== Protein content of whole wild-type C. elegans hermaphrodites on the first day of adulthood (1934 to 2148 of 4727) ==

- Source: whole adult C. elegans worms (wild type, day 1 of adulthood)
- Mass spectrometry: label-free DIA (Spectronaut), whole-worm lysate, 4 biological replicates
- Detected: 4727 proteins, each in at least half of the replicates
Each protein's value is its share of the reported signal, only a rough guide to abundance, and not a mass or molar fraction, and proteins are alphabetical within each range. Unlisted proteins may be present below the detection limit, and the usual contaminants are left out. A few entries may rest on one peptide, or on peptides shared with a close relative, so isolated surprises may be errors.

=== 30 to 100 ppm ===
Symbol	Accession	Protein name
abts-1	B3WFV9	Anion exchange protein
acl-1	Q93841	Putative 1-acyl-sn-glycerol-3-phosphate acyltransferase acl-1
acl-2	Q22267	Putative 1-acyl-sn-glycerol-3-phosphate acyltransferase acl-2
acox-1.5	P34355	Probable acyl-coenzyme A oxidase acox-1.5
acsd-1	Q8T8B9	2-amino-3-carboxymuconate-6-semialdehyde decarboxylase
allo-1	Q9U389	Allophagy receptor allo-1
aly-1	Q17561	Ref/ALY RNA export adaptor family
amph-1	Q21004	AMPHiphysin homolog
amt-4	Q17663	Ammonium transporter
aos-1	Q17820	SUMO-activating enzyme subunit aos-1
arx-4	Q8WTM6	Probable actin-related protein 2/3 complex subunit 2
B0228.7	Q09438	S-methyl-5'-thioadenosine phosphorylase
brp-1	Q9U1S2	Bypass of Response to Pheromone in yeast
C01B10.6	H2KYC9	EGF-like domain-containing protein
C01F1.3	Q17556	dTDP-D-glucose 4,6-dehydratase
C02B10.3	O44443	EGF-like domain-containing protein C02B10.3
C05D9.3	Q9GYK2	Uncharacterized integrin beta-like protein C05D9.3
C10C5.4	Q17899	Aminoacylase
C14B9.8	P34335	Probable phosphorylase b kinase regulatory subunit alpha
C14C10.5	N1NTN5	Proteasome activator complex subunit 4
C25H3.9	H2KYV1	NADH dehydrogenase [ubiquinone] 1 beta subcomplex subunit 5, mitochondrial
C29E4.12	Q8MNU8	Protein FMC1 homolog
C29F3.7	O17616	CUB-like domain-containing protein
C29F5.1	Q18310	START domain-containing protein
C34F11.5	Q18462	Tyrosine-protein kinase
C35A5.8	Q18476	Exportin-7
C43E11.9	P91154	60S ribosome subunit biogenesis protein NIP7 homolog
C43H6.3	Q18587	ANK_REP_REGION domain-containing protein
C44B7.7	Q18596	gamma-glutamylcyclotransferase
C46C2.2	Q18655	Major facilitator superfamily (MFS) profile domain-containing protein
C49A1.10	O45310	MARVEL domain-containing protein
C49C3.4	Q9XUF9	EGF-like domain-containing protein
C50F4.6	Q18742	Cold-shock protein
ccar-1	A0A0S4XR43	CCAR1 homolog
cdr-2	G5ECX9	CaDmium Responsive
CELE_D1022.4	Q18926	Dienelactone hydrolase domain-containing protein
CELE_F09B9.4	G5EE90	Uncharacterized protein
CELE_F09E5.7	Q19257	PI31_Prot_N domain-containing protein
CELE_F13C5.2	O76561	Bromo domain-containing protein
CELE_F17C8.9	C0P278	Aspartate dehydrogenase domain-containing protein
CELE_F19F10.3	O01516	DUF4440 domain-containing protein
CELE_F25H2.4	Q93568	MPN domain-containing protein
CELE_F27C1.2	P91284	Copper transport protein
CELE_F38A1.8	G4RYA5	SRP54-type proteins GTP-binding domain-containing protein
CELE_F38A5.2	H2KZA2	TraB domain-containing protein
CELE_F47G3.4	G4S7A1	TIL domain-containing protein
CELE_F52B5.2	Q20643	Protein kinase domain-containing protein
CELE_F55G11.4	G5EC22	CUB-like domain-containing protein
CELE_F56D5.6	Q20881	FK506-binding protein 5-like
CELE_H19N07.3	E9P8A3	MRG domain-containing protein
CELE_H40L08.1	O45628	UBX domain-containing protein
CELE_JC8.2	Q9NAQ2	WD_REPEATS_REGION domain-containing protein
CELE_K02F2.5	O44983	Conserved secreted protein
CELE_K11B4.1	G5ECC9	Ig-like domain-containing protein
CELE_K11H12.8	P91373	Growth hormone-inducible transmembrane protein
CELE_M01G12.9	O62317	Decapping nuclease
CELE_M28.10	Q8I116	Flo11 domain-containing protein
CELE_R08E3.1	Q21850	EGF-like domain-containing protein
CELE_R12C12.5	Q21959	Charged multivesicular body protein 4b
CELE_R148.3	H2KZA5	DUF2846 domain-containing protein
CELE_R186.7	Q95ZQ5	Pinin/SDK/MemA protein domain-containing protein
CELE_T03G6.3	Q22129	Ectonucleotide pyrophosphatase/phosphodiesterase family member 6
CELE_T11F9.12	G5EDH2	HtrL domain containing
CELE_T16G1.9	Q9U367	EIF3k
CELE_T19D12.1	Q22579	VWFA domain-containing protein
CELE_T21D12.12	O16784	BPTI/Kunitz inhibitor domain-containing protein
CELE_T28A11.2	A5HU97	T20D4.11-like domain-containing protein
CELE_W01B11.6	O45017	Thioredoxin domain-containing protein
CELE_W04C9.2	Q9TZE0	MICOS complex subunit MIC13
CELE_Y11D7A.10	H8ESE9	Transposase
CELE_Y14H12B.1	G4SJZ3	DUF659 domain-containing protein
CELE_Y39A3CL.4	G4SRU7	TLDc domain-containing protein
CELE_Y39B6A.42	Q8MYM4	Uncharacterized protein
CELE_Y45G5AL.1	H2L0K4	Late endosomal/lysosomal adaptor and MAPK and MTOR activator 1
CELE_Y48A6B.7	Q9XXD0	CMP/dCMP-type deaminase domain-containing protein
CELE_Y48G10A.1	G5EF86	S-formylglutathione hydrolase
CELE_Y48G10A.3	Q9U283	Protein NDRG3
CELE_Y51H4A.15	Q2HQJ8	Pre-rRNA-processing protein TSR2 homolog
CELE_Y59E9AL.2	G5ECF8	Nematode Specific Peptide family
CELE_Y71G12B.6	Q95XM5	NAD(P)-binding domain-containing protein
CELE_Y82E9BR.16	Q9BKR9	Major facilitator superfamily (MFS) profile domain-containing protein
CELE_Y87G2A.13	Q9U1P9	Lysosomal cobalamin transporter
clec-1	Q22966	C-type LECtin
clec-173	Q4R111	C-type LECtin
clec-209	G5EBG4	C-type LECtin
clec-85	Q95XX2	C-type LECtin
col-153	Q19514	COLlagen
cra-1	Q21986	N-terminal acetyltransferase B complex subunit NAA25 homolog
crn-1	Q9N3T2	Flap endonuclease 1
csc-1	O45952	Chromosome segregation and cytokinesis defective protein 1
csn-5	P91001	COP9 signalosome complex subunit 5
cytb-5.1	Q93315	YTochrome B
ddx-27	Q95XM9	DEAD boX helicase homolog
deps-1	Q9N303	P-granule-associated protein deps-1
dgn-1	Q22629	DystroGlycaN
dhc-1	Q19020	Dynein heavy chain, cytoplasmic
dhod-1	O01815	Dihydroorotate dehydrogenase (quinone), mitochondrial
dhs-11	A0A163UT65	DeHydrogenases, Short chain
dhs-18	Q18639	DeHydrogenases, Short chain
dhs-9	Q9N538	DeHydrogenases, Short chain
dlc-1	Q22799	Dynein light chain 1, cytoplasmic
dli-1	G5ECK7	Dynein Light Intermediate chain
dnj-11	Q94216	DNaJ domain (Prokaryotic heat shock protein)
dnj-29	Q9U1V9	DNaJ domain (Prokaryotic heat shock protein)
dnj-7	P91189	DNaJ domain (Prokaryotic heat shock protein)
dod-24	Q9XUH3	Downstream Of DAF-16 (Regulated by DAF-16)
dpm-1	Q9TYJ7	Dolichol Phosphate Mannosyltransferase
dtmk-1	Q22018	Thymidylate kinase
emc-6	Q7KPW6	EMC Endoplasmic Membrane protein Complex (Yeast EMC) homolog
epg-3	Q9XWU8	Ectopic P granules protein 3
F09E5.8	P52057	Pyridoxal phosphate homeostasis protein
F13B12.4	Q19374	Putative pyridoxal-phosphate dependent protein F13B12.4
F37F2.2	O61749	Probable signal recognition particle 19 kDa protein
F53E10.6	P91318	RRP15-like protein
F54D1.6	Q20762	Uncharacterized protein F54D1.6
far-7	Q9TZ51	Fatty Acid/Retinol binding protein
fars-2	G5EEN1	Phenylalanyl Amino-acyl tRNA Synthetase
fpn-1.1	Q8IA95	FerroPortiN
gba-1	O16580	Putative glucosylceramidase 1
gcs-1	Q20117	Glutamate--cysteine ligase
gfat-2	Q19699	Glutamine-Fructose 6-phosphate AminoTransferase homolog
gln-1	Q95YD1	GLutamiNe synthetase (Glutamate-ammonia ligase)
gop-3	P46576	SAM50-like protein gop-3
gpa-12	Q19572	Guanine nucleotide-binding protein alpha-12 subunit
grl-21	Q23248	GRound-Like (Grd related)
grl-7	O18015	GRound-Like (Grd related)
gss-1	Q21549	Glutathione synthetase
gst-6	P91252	Probable glutathione S-transferase 6
hacd-1	O44608	Hydroxy-Acyl-CoA Dehydrogenase
hil-2	P15796	Histone H1.2
hpo-6	Q95Y17	CUB_2 domain-containing protein
hum-4	D3YT13	Heavy chain, Unconventional Myosin
inx-5	Q23027	Innexin-5
lbp-4	Q23092	Fatty acid-binding protein homolog 4
lcmt-1	P46554	Leucine carboxyl methyltransferase 1
lec-12	Q5ZR27	Galectin
lmtr-5	O17268	Late endosomal/lysosomal adaptor, Mapk (MAPK) and mToR (MTOR) activator homolog
maph-1.2	A9UJN7	Microtubule-Associated Protein Homolog
mcm-6	P34647	DNA replication licensing factor mcm-6
mec-12	P91910	Tubulin alpha-3 chain
mek-2	Q10664	Dual specificity mitogen-activated protein kinase kinase mek-2
mev-1	P41956	Succinate dehydrogenase cytochrome b560 subunit, mitochondrial
mrg-1	A7DTF0	Mortality factor related protein 1
mrpl-15	Q9BPN6	Mitochondrial Ribosomal Protein, Large
mrpl-2	O45110	Mitochondrial Ribosomal Protein, Large
mrpl-37	O18199	Mitochondrial Ribosomal Protein, Large
mrpl-44	P34384	Large ribosomal subunit protein mL44
mrpl-50	Q22623	Mitochondrial Ribosomal Protein, Large
mrpl-51	Q22438	Large ribosomal subunit protein mL51
mrps-14	P49391	Small ribosomal subunit protein uS14m
mrps-33	Q19685	Mitochondrial Ribosomal Protein, Small
mrps-5	Q93425	Small ribosomal subunit protein uS5m
mrrf-1	P91478	Ribosome-recycling factor, mitochondrial
mtrr-1	Q17574	Methionine synthase reductase
nasp-1	Q17886	Protein NASP homolog 1
ncbp-2	Q93594	Nuclear cap-binding protein subunit 2
ncl-1	P34611	B-box type zinc finger protein ncl-1
nmy-2	G5EBY3	Non-muscle MYosin
nol-16	Q94402	Nucleolar protein 16
npl-4.1	H2KYU6	Nuclear protein localization protein 4 homolog 1
npp-11	O01576	Nuclear Pore complex Protein
npp-20	Q9N4A7	Protein SEC13 homolog
nrf-5	Q93796	Nose resistant to fluoxetine protein 5
nxf-1	Q9XVS7	Nuclear RNA export factor 1
pept-1	Q21219	Peptide transporter family 1
pho-14	O17373	Intestinal acid PHOsphatase
pqn-83	Q69YZ0	Prion-like-(Q/N-rich)-domain-bearing protein
prdh-1	O45228	Proline dehydrogenase 1, mitochondrial
prx-14	Q93930	PeRoXisome assembly factor
prx-19	P34453	Putative peroxisomal biogenesis factor 19
ptr-24	B6VQ55	PaTched Related family
puf-9	Q23191	PUF (Pumilio/FBF) domain-containing
pycr-4	Q20848	Putative pyrroline-5-carboxylate reductase 4
rab-18	Q8MXS1	Ras-related protein Rab-18
rab-6.2	Q22782	Ras-related protein rab-6.2
rnp-5	Q21155	RNP (RRM RNA binding domain) containing
sacy-1	Q9N5K1	Suppressor of ACY-4 sterility
scav-3	Q9XTT3	SCAVenger receptor (CD36 family) related
sel-11	Q20798	E3 ubiquitin-protein ligase hrd-1
sftb-1	G5EEQ8	Splicing Factor ThreeB (3b) Subunit homolog
sfxn-1.5	Q22161	Sideroflexin
skr-2	G5EDD8	Skp1-related protein
skr-4	Q9U1Y9	SKp1 Related (Ubiquitin ligase complex component)
skr-7	G5EDY3	Skp1-related protein
slc-25a21	O62347	SLC (SoLute Carrier) homolog
snf-3	G5EBN9	Sodium- and chloride-dependent betaine transporter
spt-16	Q9N5R9	FACT complex subunit spt-16
ssp-34	Q23246	Sperm-specific class P protein 34
swsn-1	G5EF87	SWI/SNF nucleosome remodeling complex component
T16G12.1	Q22531	Putative aminopeptidase-2
T26C12.1	O61856	2-hydroxyacyl-CoA lyase 2
T27F2.1	Q22836	Uncharacterized protein T27F2.1
thn-2	Q19876	THaumatiN family
tin-44	O02161	Probable mitochondrial import inner membrane translocase subunit tin-44
tost-1	Q18490	Protein tost-1
trm-1	Q23270	tRNA (guanine(26)-N(2))-dimethyltransferase
trx-2	Q17424	Probable thioredoxin-2
ttr-14	Q22192	TransThyretin-Related family domain
twk-18	Q18120	TWiK family of potassium channels protein 18
tyms-1	Q9N588	Thymidylate synthase
tyr-4	O01497	TYRosinase
uba-2	Q9NAN1	SUMO-activating enzyme subunit uba-2
ubxn-3	H2L056	UBX domain-containing protein 3
ugt-47	Q21706	Putative UDP-glucuronosyltransferase ugt-47
unc-115	Q19240	Actin-binding lim zn-finger protein limatin involved in axon guidance
unc-32	P30628	V-type proton ATPase 116 kDa subunit a 1
utp-20	Q19545	UTP small subunit (SSU) processome component homolog
vps-28	Q9NA26	Vacuolar protein sorting-associated protein 28 homolog
vps-60	O16458	Related to yeast Vacuolar Protein Sorting factor
W03F9.1	O16999	Zinc finger protein ZPR1 homolog
wip-1	H2KZ22	Wiskott-Aldrich syndrome protein (WASP)-Interacting Protein and gene assignment
Y53F4B.39	Q95Q18	Beta-lactamase-like protein 2 homolog
ZK1127.4	Q23402	Protein BCCIP homolog
ZK512.2	P34640	Probable ATP-dependent RNA helicase DDX55 homolog
zyg-9	G5EEM5	Zygote defective protein 9